N-alpha-acetyltransferase 20 (NAA20) in Homo sapiens [P61599]

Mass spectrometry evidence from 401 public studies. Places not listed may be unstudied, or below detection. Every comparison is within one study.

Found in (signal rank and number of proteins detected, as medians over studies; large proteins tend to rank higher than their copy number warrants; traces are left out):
• melanoma cells	no. 770 of 7400 (1 study)
• MUTZ-3 cells	no. 1000 of 4200 (1 study)
• QBI-293 cells	no. 1500 of 7000 (1 study)
• SK-N-BE(2)-C cells	no. 1600 of 4700 (1 study)
• Kasumi-1 cells	no. 1400 of 3000 (1 study)
• SW1463 cells	no. 2400 of 8600 (1 study)
• aortic smooth muscle cells	no. 1900 of 5300 (1 study)
• OECM-1 cells	no. 2200 of 6700 (1 study)
• KM12 cells	no. 2200 of 6700 (1 study)
• H441 cells	no. 2400 of 7700 (2 studies)
• H460 cells	no. 2200 of 6500 (1 study)
• 22Rv1 cells	no. 2000 of 5200 (5 studies, 1000 to 3200)
• BT-474 cells	no. 2500 of 8000 (2 studies, 2100 to 3000)
• H1299 cells	no. 2500 of 7300 (3 studies, 1600 to 4200)
• lymphoma cell lines	no. 2800 of 9100 (1 study)
• KM12C cells	no. 2500 of 6800 (1 study)
• skin	no. 2200 of 5200 (1 study)
• KM12SM cells	no. 2500 of 6700 (1 study)
• A549-ACE2 cells (Homo sapiens with Severe acute respiratory syndrome-related coronavirus)	no. 2400 of 5700 (1 study)
• HEK293 Flp-In cells	no. 3000 of 8400 (1 study)
• Flp-In 293 cells	no. 2900 of 7700 (1 study)
• DLD-1 cells	no. 3200 of 8900 (3 studies, 2600 to 3400)
• U-87 MG cells	no. 3000 of 7900 (2 studies, 2700 to 3200)
• iPSC-derived dopaminergic neurons	no. 3100 of 8800 (1 study)
• BE(2)-C cells	no. 2900 of 7400 (1 study)
• A549-ACE2 cells	no. 2500 of 5700 (1 study)
• LS174T cells	no. 2600 of 6000 (1 study)
• VL-17A cells	no. 2700 of 6100 (1 study)
• pluripotent stem cells	no. 2600 of 5600 (1 study)
• PC-3 cells	no. 2800 of 6600 (8 studies, middle half 2600 to 3100)
• HEK293T cells	no. 2800 of 6700 (22 studies, middle half 2500 to 3100)
• HCT-15 cells	no. 2700 of 5900 (2 studies, 1800 to 3600)
• RPE-1 cells	no. 2400 of 4600 (1 study)
• MelJuSo cells	no. 2900 of 6700 (1 study)
• OE19 cells	no. 2000 of 3200 (1 study)
• HEK293 cells	no. 3100 of 7000 (31 studies, middle half 2300 to 3600)
• iPSC-derived cardiomyocytes	no. 3400 of 8800 (2 studies, 2700 to 4200)
• SaOS-2 cells	no. 3100 of 7000 (1 study)
• HAP1 cells	no. 3100 of 7100 (8 studies, middle half 2800 to 3700)
• cholangiocytes	no. 3200 of 7500 (1 study)
• A549 cells	no. 3100 of 6900 (18 studies, middle half 2400 to 3300)
• JHOC-5 cells	no. 3100 of 6900 (2 studies, 2700 to 3500)
• NCI-H23 cells	no. 2900 of 6100 (2 studies, 2300 to 3500)
• Huh7 cells	no. 3300 of 7900 (6 studies, 2600 to 4200)
• SK-N-BE(2) cells	no. 3100 of 6800 (2 studies, 2900 to 3300)
• cancer cell lines	no. 3100 of 6600 (1 study)
• UM-UC-3 cells	no. 2700 of 5200 (1 study)
• Ramos cells	no. 2800 of 5500 (4 studies, 2200 to 3700)
• NCI-H660 cells	no. 3700 of 9500 (1 study)
• SUM159PT cells	no. 2900 of 6000 (2 studies, 2600 to 3200)
• patient-derived tumoroids	no. 3100 of 6600 (1 study)
• OE33 cells	no. 2800 of 5500 (1 study)
• T-REx-293 cells	no. 3200 of 7100 (2 studies, 2400 to 4100)
• MV4-11 cells	no. 3500 of 8400 (2 studies, 3400 to 3700)
• jejunal enteroids	no. 3200 of 6700 (1 study)
• aortic endothelial cells	no. 3600 of 8600 (1 study)
• K562 cells	no. 3000 of 6200 (15 studies, middle half 2600 to 3300)
• A2780 cells	no. 3300 of 7300 (3 studies, 2500 to 3400)
• AML cells	no. 3200 of 6600 (1 study)
• induced pluripotent stem cells	no. 3500 of 7800 (9 studies, middle half 3000 to 3900)
• A431 cells	no. 3500 of 7900 (3 studies, 2900 to 5400)
• DU145 cells	no. 3100 of 6200 (2 studies, 2400 to 3800)
• ChiPS4 cells	no. 2500 of 3900 (1 study)
• HCCLM3 cells	no. 3000 of 5800 (1 study)
• LS1034 cells	no. 3500 of 7900 (1 study)
• DAOY cells	no. 3300 of 7000 (1 study)
• soleus muscle	no. 3000 of 5800 (1 study)
• mobilized peripheral blood CD34+ cells	no. 3600 of 8300 (1 study)
• NT2-D1 cells	no. 2800 of 4800 (1 study)
• leukemic stem/progenitor cells	no. 3600 of 7800 (1 study)
• cancer-associated fibroblasts	no. 3300 of 6700 (2 studies, 3200 to 3400)
• brain endothelial cells	no. 3700 of 8500 (1 study)
• colon cancer cells	no. 3200 of 6100 (1 study)
• HUVEC	no. 3700 of 8500 (3 studies, 2400 to 5100)
• skin organoid epidermis	no. 3400 of 7100 (1 study)
• Jurkat cells	no. 3300 of 6700 (10 studies, middle half 2900 to 3900)
• A549-ACE2 cells (Homo sapiens with Severe acute respiratory syndrome coronavirus 2)	no. 3000 of 5400 (2 studies, 2600 to 3500)
• LS180 cells	no. 4300 of 11000 (1 study)
• MCF10A cells	no. 3500 of 7400 (3 studies, 3200 to 4200)
• hTERT RPE-1 cells	no. 3200 of 6100 (2 studies, 2700 to 3800)
• RKO cells	no. 3400 of 7000 (5 studies, 1300 to 4700)
• cardiac organoids	no. 3300 of 6600 (1 study)
• HT-29 cells	no. 3900 of 9100 (3 studies, 3100 to 4200)
• HMy2.C1R cells	no. 3600 of 7700 (1 study)
• HT-1080 cells	no. 3800 of 8200 (3 studies, 2200 to 5800)
• MFM223 and MDA-MB-231 cells	no. 3500 of 6900 (1 study)
• KM12L4a cells	no. 3100 of 5600 (1 study)
• fibroblasts	no. 3300 of 6200 (2 studies, 2500 to 4000)
• SiHa cells (Homo sapiens with Human papillomavirus type 16)	no. 2600 of 3900 (1 study)
• HL-60 cells	no. 3100 of 5600 (2 studies, 2500 to 3700)
• lung endothelial cells	no. 3900 of 8500 (1 study)
• MDA-MB-231 cells	no. 3300 of 6000 (18 studies, middle half 2700 to 3900)
• Hep3B2.1-7 cells	no. 3400 of 6600 (1 study)
• THP-1 cells	no. 3300 of 6000 (3 studies, 2400 to 4300)
• subcutaneous adipose tissue	no. 2600 of 3900 (1 study)
• iPSC-derived midbrain dopaminergic neurons	no. 3500 of 6800 (2 studies, 2600 to 4400)
• liver endothelial cells	no. 3900 of 8400 (1 study)
• A549 cells (Homo sapiens with Influenza B virus)	no. 3100 of 5300 (1 study)
• NIH:OVCAR-3 cells	no. 3000 of 4900 (1 study)
• AC16 cells	no. 3400 of 6500 (2 studies, 3400 to 3500)
• brain microvascular endothelial cells	no. 3400 of 6300 (2 studies, 3100 to 3700)
• cardiac endothelial cells	no. 3900 of 8400 (1 study)
• cultured adipocytes	no. 3300 of 6000 (1 study)
• skin fibroblasts	no. 3100 of 5100 (2 studies, 3000 to 3100)
• BJ-5ta cells	no. 3500 of 6400 (1 study)
• SNU-C5 cells (Homo sapiens with Escherichia coli)	no. 4100 of 9100 (1 study)
• iPSC-derived cardiomyocyte differentiation culture	no. 2900 of 4400 (1 study)
• colorectal cancer organoids	no. 3500 of 6300 (2 studies, 3400 to 3500)
• NCI-H2030 cells	no. 3400 of 6200 (1 study)
• frontal cortex	no. 3200 of 5500 (2 studies, 2300 to 4100)
• SKOV3-IP1 cells	no. 3500 of 6300 (1 study)
• SK-MEL-28 cells	no. 4500 of 11000 (1 study)
• MIA PaCa-2 cells	no. 3400 of 6000 (4 studies, 1100 to 3600)
• kidney endothelial cells	no. 4100 of 8500 (1 study)
• MOLM-13 cells	no. 3900 of 7600 (2 studies, 3700 to 4100)
• colorectal tumor	no. 4400 of 10000 (1 study)
• monocyte-derived macrophages	no. 3400 of 5800 (2 studies, 3000 to 3800)
• EBC-1 cells	no. 3700 of 7100 (1 study)
• THP-1 macrophages	no. 3300 of 5600 (2 studies, 3300 to 3400)
• SW480 cells	no. 4000 of 7900 (5 studies, 2600 to 4300)
• ME-1 cells	no. 3400 of 5800 (1 study)
• bone marrow mesenchymal stem cells	no. 3300 of 5500 (2 studies, 2200 to 4500)
• SNU-C5 cells	no. 4000 of 8000 (1 study)
• HaCaT cells	no. 4300 of 9000 (2 studies, 3900 to 4600)
• MCF-7 cells	no. 3700 of 6900 (15 studies, middle half 3100 to 4100)
• HCT116 cells	no. 3600 of 6500 (18 studies, middle half 3200 to 3900)
• cultured cancer cells	no. 4100 of 8300 (1 study)
• colon organoids	no. 3900 of 7500 (1 study)
• placenta barrier model	no. 3800 of 7000 (1 study)
• PNT1A cells	no. 3300 of 5300 (1 study)
• HPAF-II cells	no. 3200 of 4900 (1 study)
• blood outgrowth endothelial cells	no. 4200 of 8300 (1 study)
• lung adenocarcinoma cells	no. 3900 of 7100 (2 studies, 3300 to 4400)
• Ewing sarcoma xenograft tumors (Homo sapiens with Mus musculus)	no. 3400 of 5600 (1 study)
• MEG-01 cells	no. 4000 of 7400 (1 study)
• HepG2 cells	no. 4100 of 7800 (12 studies, middle half 3400 to 4500)
• pleura	no. 3400 of 5500 (1 study)
• 1321N1 cells	no. 4800 of 11000 (1 study)
• 293T cells	no. 4000 of 7600 (1 study)
• double-positive cells	no. 3500 of 5800 (1 study)
• neurons	no. 3500 of 5800 (1 study)
• UT-7 cells	no. 3600 of 5900 (1 study)
• AGS cells	no. 3400 of 5300 (3 studies, 3300 to 3400)
• NCI-H1568 cells	no. 3900 of 7200 (1 study)
• SK-MEL-2 cells	no. 3800 of 6600 (1 study)
• MRC-5 cells	no. 3200 of 4700 (2 studies, 2500 to 4000)
• GAMG cells	no. 3900 of 7000 (2 studies, 3600 to 4300)
• T47D cells	no. 3800 of 6400 (2 studies, 3700 to 3800)
• MM6 cells	no. 3600 of 5900 (1 study)
• glioma stem cells	no. 4400 of 8500 (2 studies, 3800 to 4900)
• 293T cells (Homo sapiens with Severe acute respiratory syndrome coronavirus 2)	no. 4100 of 7600 (1 study)
• A549 cells (Homo sapiens with Simian adenovirus Y25 with Severe acute respiratory syndrome coronavirus 2)	no. 3800 of 6400 (1 study)
• prostate cancer cells	no. 4600 of 9600 (1 study)
• iPSC-derived microglia	no. 3800 of 6500 (1 study)
• NB4 cells	no. 3700 of 6000 (1 study)
• RS4;11 cells	no. 3600 of 5800 (1 study)
• embryonic stem cells	no. 4400 of 8400 (2 studies, 2500 to 6300)
• A375 cells	no. 3800 of 6200 (9 studies, middle half 2700 to 3900)
• Huh7 cells (Homo sapiens with Severe acute respiratory syndrome coronavirus 2)	no. 4200 of 7600 (1 study)
• embryoid bodies	no. 3300 of 4700 (1 study)
• Merkel cell carcinoma xenograft tumor (Homo sapiens with Mus musculus)	no. 5000 of 11000 (1 study)
• KCNR cells	no. 4500 of 8700 (1 study)
• hESC-derived organoids	no. 4100 of 7200 (1 study)
• neural stem cells	no. 4400 of 8400 (2 studies, 3000 to 5800)
• WM239A cells	no. 4100 of 7200 (1 study)
• cerebral organoids	no. 4100 of 7200 (2 studies, 3800 to 4400)
• BLM cells	no. 4300 of 7700 (1 study)
• A375R cells	no. 3700 of 5600 (1 study)
• trophectoderm-like cells	no. 4500 of 8600 (1 study)
• dermal fibroblasts	no. 4100 of 7100 (2 studies, 3400 to 4800)
• PANC-1 cells	no. 4300 of 7800 (3 studies, 3100 to 4600)
• PSN1 cells	no. 4600 of 8900 (1 study)
• iPSC-derived neurons	no. 4300 of 7600 (2 studies, 3600 to 4900)
• D283 Med cells	no. 4800 of 9600 (1 study)
• HEL92.1.7 cells	no. 3800 of 5800 (1 study)
• MRC-5 cells (Homo sapiens with Simian adenovirus Y25 with Severe acute respiratory syndrome coronavirus 2)	no. 3800 of 5900 (1 study)
• LPS141 cells	no. 4100 of 6600 (1 study)
• osteosarcoma cells	no. 4200 of 7100 (1 study)
• sperm	no. 4100 of 6800 (2 studies, 3200 to 5000)
• SH-SY5Y cells	no. 4400 of 7500 (7 studies, 3800 to 5000)
• COR-L24 cells	no. 4600 of 8500 (1 study)
• Mast97 cells	no. 4700 of 8700 (1 study)
• EOL-1 cells	no. 3900 of 5900 (1 study)
• glioblastoma cells	no. 4700 of 8700 (2 studies, 4700 to 4800)
• PL-21 cells	no. 3900 of 5700 (1 study)
• HMC3 cells	no. 4600 of 8200 (1 study)
• A673 cells	no. 4100 of 6300 (1 study)
• LNCaP cells	no. 4100 of 6500 (4 studies, 3200 to 4600)
• cerebral cortex	no. 3800 of 5500 (1 study)
• VCaP cells	no. 4100 of 6300 (2 studies, 3700 to 4400)
• A549 cells (Homo sapiens with Human adenovirus C serotype 5)	no. 3800 of 5600 (1 study)
• colon goblet cells	no. 4200 of 6800 (1 study)
• ovarian tumor	no. 4800 of 8900 (1 study)
• SW620 cells	no. 4200 of 6800 (3 studies, 3100 to 4400)
• left ventricle	no. 4200 of 6700 (2 studies, 3600 to 4800)
• MD55A3 cells	no. 4500 of 7700 (1 study)
• A549-hACE2 cells (Homo sapiens with Severe acute respiratory syndrome coronavirus 2)	no. 4200 of 6700 (1 study)
• MM1 cells	no. 4100 of 6400 (2 studies, 4000 to 4300)
• PLB-985 cells	no. 4000 of 5900 (1 study)
• MAST109 cells	no. 4800 of 8700 (1 study)
• SK-N-BE(2) cells (Homo sapiens with Human alphaherpesvirus 3)	no. 3900 of 5600 (1 study)
• SIG-M5 cells	no. 4000 of 5800 (1 study)
• valve interstitial cells	no. 4500 of 7600 (1 study)
• LX-2 cells	no. 4500 of 7300 (2 studies, 3800 to 5100)
• A549-hACE2 cells	no. 4300 of 6700 (1 study)
• OCI-AML3 cells	no. 4100 of 6000 (1 study)
• SW1990 cells	no. 4400 of 7000 (1 study)
• GP2d cells	no. 4100 of 6200 (1 study)
• Mono-Mac-6 cells	no. 4100 of 6000 (1 study)
• giant cell tumor of bone cells	no. 4400 of 7000 (1 study)
• IMR-90 cells	no. 4500 of 7500 (1 study)
• cervical squamous cell carcinoma cells	no. 4200 of 6300 (1 study)
• U2OS cells	no. 4500 of 7400 (5 studies, 2200 to 4700)
• Flp-In T-REx 293 cells	no. 4800 of 8300 (1 study)
• U-937 cells	no. 4200 of 6100 (2 studies, 3900 to 4400)
• luminal progenitor cells	no. 4100 of 5800 (1 study)
• intestinal organoid monolayers (Homo sapiens with microbial community)	no. 4200 of 6300 (1 study)
• KG-1a cells	no. 4100 of 6000 (1 study)
• neural progenitor cells	no. 4600 of 7300 (3 studies, 3600 to 5000)
• KBM-7 cells	no. 4700 of 7500 (1 study)
• head and neck squamous cell carcinoma tumor	no. 5200 of 9200 (1 study)
• SK-MEL-147 cells	no. 4800 of 8000 (1 study)
• TT cells	no. 4900 of 8100 (1 study)
• induced neurons	no. 5100 of 8700 (2 studies, 4500 to 5700)
• NCI-H1975 cells	no. 4900 of 7900 (1 study)
• endothelial colony forming cells	no. 5000 of 8300 (1 study)
• SU.86.86 cells	no. 4900 of 7900 (1 study)
• U1 cells (Homo sapiens with Human immunodeficiency virus 1)	no. 4500 of 6400 (1 study)
• liver sinusoidal endothelial cells	no. 4600 of 6800 (1 study)
• pericytes (Homo sapiens with Severe acute respiratory syndrome coronavirus 2)	no. 4500 of 6500 (1 study)
• MEL202 R625G-DEG cells	no. 5000 of 7900 (1 study)
• gastric cancer cell lines	no. 4800 of 7500 (1 study)
• BT-549 cells	no. 4800 of 7200 (2 studies, 4300 to 5200)
• MDA-MB-468 cells	no. 5900 of 11000 (1 study)
• pericytes (Homo sapiens with Human immunodeficiency virus 1 with Severe acute respiratory syndrome coronavirus 2)	no. 4500 of 6500 (1 study)
• A549 cells (Homo sapiens with Influenza A virus)	no. 5200 of 8600 (3 studies, 2500 to 6100)
• osteoblasts	no. 4800 of 7100 (1 study)
• NALM-6 cells	no. 5200 of 8100 (1 study)
• 1BR3-hTERT cells	no. 5000 of 7400 (1 study)
• SEM cells	no. 5400 of 8100 (1 study)
• OCI-Ly1 cells	no. 5300 of 7900 (1 study)
• medulloblastoma	no. 5400 of 8200 (1 study)
• KYSE-270 cells	no. 5500 of 8300 (1 study)
• medulloblastoma tumor	no. 5500 of 8300 (1 study)
• OPM-2 cells	no. 5500 of 8100 (1 study)
• iPSC-derived macrophages	no. 6000 of 9100 (1 study)
• NCI-H929 cells	no. 5800 of 8500 (1 study)
• lung	no. 6400 of 9800 (2 studies, 5200 to 7500)
• lentoid bodies	no. 6100 of 8700 (1 study)
• kidney tubular epithelial cells	no. 6300 of 9200 (1 study)

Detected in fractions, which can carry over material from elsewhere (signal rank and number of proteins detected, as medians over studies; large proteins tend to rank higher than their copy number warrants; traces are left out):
• HEK293F cells, sucrose cushion pellet	no. 450 of 2000 (1 study)
• P493-6 cells, membranes	no. 700 of 2700 (1 study)
• SW480 cells, culture medium	no. 1000 of 5100 (1 study)
• LS1034 cells, culture medium	no. 1400 of 5700 (1 study)

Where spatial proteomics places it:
• cytosol, including cytoskeleton	HCC827 cells, NCI-H322 cells

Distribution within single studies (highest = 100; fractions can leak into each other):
• A375 cells 100, SK-MEL-3 cells 93, G-361 cells 69, SH-4 cells 64, down to SK-MEL-1 cells 27
• COR-L24 cells 100, TT cells 65, SU.86.86 cells 56, KYSE-270 cells 45
• SK-N-AS cells 100, HEK293T cells 78, CAL-33 cells 69, Jurkat cells 49
• PLC/PRF/5 cells 100, Huh7 cells 74, HLF cells 73, SNU-182 cells 71, down to SNU-387 cells 43
• PLC/PRF/5 cells 100, Huh7 cells 74, HLF cells 73, SNU-182 cells 71, down to PH5CH-LTm cells 20

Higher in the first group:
• 22Rv1 prostate cancer cells vs benign RWPE-1 cells, both in MEM, in human 22Rv1 prostate cancer cells vs human RWPE-1 benign prostate epithelial cells: 2.1-fold (n=3)
• triple-negative breast tumor vs matched adjacent non-tumor tissue, in surgically resected breast tissue from patients with triple-negative breast cancer: 1.7-fold (n=9)
• SARS-CoV-2 infection (24 h) vs mock, in human Calu-3 cells: 1.7-fold (n=3)
• heat shock followed by recovery vs control, in crude chromatin fraction of human HEK293 cells: 1.8-fold (n=3)
• MG132 vs DMSO in cysteine-free medium, in human HEK293T cells: 1.9-fold (n=4)
• elesclomol with CuCl2 vs vehicle (DMSO), in human HT-1080 fibrosarcoma cells: 1.3-fold (n=3)
• Inflachromene (5 days) vs untreated, in proliferative early-passage human IMR90 lung fibroblasts: 2.1-fold (n=3)
• iPSC 201B7 vs parental dermal fibroblasts, in human induced pluripotent stem cells 201B7 vs human dermal fibroblasts HDF1388 in culture: 2-fold (n=3)
• differentiation day 4 (96 h) vs proliferating myoblasts (day -1), in immortalized human KM155C25 skeletal muscle satellite cells: 1.3-fold (n=3)
• doxycycline-induced CDS2 knockout vs DMSO vehicle, in human OMM2.5 uveal melanoma cells expressing Cas9 with a doxycycline-inducible CDS2 sgRNA: 1.3-fold (n=3)
• PC3 prostate cancer cells vs benign RWPE-1 cells, both in MEM, in human PC3 prostate cancer cells vs human RWPE-1 benign prostate epithelial cells: 1.8-fold (n=3)
• 10 µM TBBPS vs DMSO (8 days), in in vitro differentiated human SGBS adipocytes: 1.5-fold (n=4)

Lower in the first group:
• osteogenic induction for 14 days vs growth medium (day 0), mock control cells, in human ASC/TERT1 adipose-derived mesenchymal stem cells carrying an empty vector: 1.7-fold (n=3)
• cortical organoids (IDMA medium) vs undifferentiated iPSCs, in 10-week cortical organoids differentiated from human induced pluripotent stem cells vs human induced pluripotent stem cells (UCLiOO017-A-1 line): 2.3-fold (n=3)
• embryoid body differentiation vs undifferentiated stem cells, in embryoid bodies differentiated from human HS980 embryonic stem cells vs human HS980 embryonic stem cells: 1.3-fold (n=3)
• chronic heat stress 39 °C for 4 days vs 37 °C, wild type, in human HEK293T cells: 1.6-fold (n=3)
• induced hepatocytes vs iPSCs, both control, in induced hepatocytes differentiated from human iPSCs in culture vs human induced pluripotent stem cells: 1.8-fold (n=5)
• Ngn2-induced neurons (18 days) vs hiPSCs, in human hiPSC-derived Ngn2-induced neurons vs human hiPSCs: 2.5-fold (n=2)
• day 2 vs day 0 of neuronal differentiation, in H9 human embryonic stem cells differentiating into induced neurons by NGN2 induction: 1.3-fold (n=2)
• day 4 vs day 0 of neuronal differentiation, in H9 human embryonic stem cells differentiating into induced neurons by NGN2 induction: 1.4-fold (n=2)
• day 6 vs day 0 of neuronal differentiation, in H9 human embryonic stem cells differentiating into induced neurons by NGN2 induction: 1.5-fold (n=2)
• day 8 vs day 0 of neuronal differentiation, in H9 human embryonic stem cells differentiating into induced neurons by NGN2 induction: 1.6-fold (n=2); this study has 2 more such comparisons
• day 7 of neuronal induction vs undifferentiated iPSCs, in human iPSC-derived cells carrying doxycycline-inducible NGN2, cultured feeder-free: 1.7-fold (n=3)
• day 14 of neuronal induction vs undifferentiated iPSCs, in human iPSC-derived cells carrying doxycycline-inducible NGN2, cultured feeder-free: 2-fold (n=3)
• day 4 of differentiation vs day 0 iPSCs, in human Ff-I01 iPSCs differentiated into hepatocyte-like cells in 2D culture: 1.7-fold (n=2)
• day 7 of differentiation vs day 0 iPSCs, in human Ff-I01 iPSCs differentiated into hepatocyte-like cells in 2D culture: 4.1-fold (n=3)
• day 9 of differentiation vs day 0 iPSCs, in human Ff-I01 iPSCs differentiated into hepatocyte-like cells in 2D culture: 3.9-fold (n=3)
• day 11 of differentiation vs day 0 iPSCs, in human Ff-I01 iPSCs differentiated into hepatocyte-like cells in 2D culture: 2.8-fold (n=3); this study has 3 more such comparisons
• 100 nM CG-428 (2 h) vs DMSO, in human KM-12 colorectal cancer cells: 1.9-fold (n=3)
• lymphocyte-rich hepatocellular carcinoma vs adjacent normal tissue, in formalin-fixed paraffin-embedded liver tissue from patients with hepatocellular carcinoma: 2-fold (n=13)
• day 15 of differentiation vs day 0, wild type, in human LUHMES cells differentiated towards neurons in culture: 2.6-fold (n=3)
• palbociclib (7 days) vs DMSO, in serum-containing medium, in human MDA-MB-231 breast cancer cells: 1.5-fold (n=2)
• 500 nM brequinar (7 days) vs DMSO, in human PaTu-8902 pancreatic cancer cells: 1.7-fold (n=3)
• 5 uM brequinar (7 days) vs DMSO, in human PaTu-8902 pancreatic cancer cells: 1.5-fold (n=3)
• differentiated vs undifferentiated, wild type, in human SH-SY5Y neuroblastoma cells: 1.8-fold (n=3)
• reconditioning with whole blood vs decellularized, in tissue-engineered human veins: 1.4-fold (n=15)

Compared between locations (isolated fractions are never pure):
• nucleus vs whole cell input, in human neural stem cells: 1.5-fold higher (n=4)